# Drosophila melanogaster Dmel\CG14787 – EG:BACN32G11.4 protein

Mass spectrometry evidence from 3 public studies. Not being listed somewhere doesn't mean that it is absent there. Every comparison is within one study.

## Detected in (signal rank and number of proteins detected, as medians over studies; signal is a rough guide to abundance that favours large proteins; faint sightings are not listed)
• flight muscle; #1100 of 2200 (1 study)
• larva; #2500 of 5100 (2 studies, 1900 to 3200)
• prepupa; #3300 of 6900 (1 study)

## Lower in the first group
• Drosophila melanogaster prepupae | Lsp2 knockdown vs control | 2-fold (n=6)